FLA16, Fasciclin-like arabinogalactan protein 16 in Arabidopsis thaliana

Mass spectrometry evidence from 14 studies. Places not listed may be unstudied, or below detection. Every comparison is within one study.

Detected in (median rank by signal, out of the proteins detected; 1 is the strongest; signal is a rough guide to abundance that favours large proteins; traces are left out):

• seedling: rank 2600 of 5900 (2 studies, 1400 to 3700)
• leaf epidermis: rank 2000 of 3700 (1 study)
• leaf epidermis (Arabidopsis thaliana with Fusarium graminearum): rank 2400 of 3600 (1 study)
• root: rank 3800 of 7100 (2 studies, 3600 to 4000)
• seed: rank 4800 of 7800 (1 study)
• whole plant: rank 5200 of 8300 (2 studies, 4200 to 6200)

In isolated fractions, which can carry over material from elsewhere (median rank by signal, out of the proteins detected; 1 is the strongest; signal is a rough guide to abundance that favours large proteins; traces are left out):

• leaf, cell wall: rank 230 of 2300 (1 study)
• hypocotyl, cytosol: rank 550 of 2900 (1 study)
• seed, monosomes: rank 1800 of 5900 (1 study)

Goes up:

• rosette leaves of 7-week-old Arabidopsis thaliana Col-0 plants grown in short days; gnat7 knockout vs wild type: 1.7× (n=4)
• seeds of Arabidopsis thaliana accession Cvi-0 vs seeds of Arabidopsis thaliana accession Col-0; Cvi-0 vs Col-0, imbibed seeds, polysomal fraction: 2.4× (n=3)
• whole seedlings of Arabidopsis thaliana Col-0 grown 3 days in the dark; 12 h white light vs 0 h (etiolated): 1.6× (n=3)
• Arabidopsis thaliana Col-0 plants; nitrogen starvation vs control with nitrogen: 4.1× (n=4)
• Arabidopsis thaliana plants; nitrogen starvation vs control with nitrogen, in atg5 knockout: 8× (n=4)
• Arabidopsis thaliana plants; nitrogen starvation vs control with nitrogen, in atg7 knockout: 6.7× (n=4)
• Arabidopsis thaliana plants; nitrogen starvation vs control with nitrogen, in atg8 nine-gene mutant: 4.3× (n=4)

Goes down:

• leaves of 28-day-old Arabidopsis thaliana plants; pNHP1 line vs wild type: 2.8× (n=3)
• leaves of 28-day-old Arabidopsis thaliana plants; pNHP2 line vs wild type: 3.7× (n=3)
• Arabidopsis thaliana plants; carbon starvation vs control with carbon, in atg5 knockout: 3.5× (n=4)
• Arabidopsis thaliana plants; carbon starvation vs control with carbon, in atg7 knockout: 3× (n=4)
• Arabidopsis thaliana plants; carbon starvation vs control with carbon, in atg8 nine-gene mutant: 3.1× (n=4)

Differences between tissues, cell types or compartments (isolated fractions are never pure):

• Arabidopsis thaliana; purified trichomes vs trichome-depleted leaf: quantified only in Purified trichomes (n=4)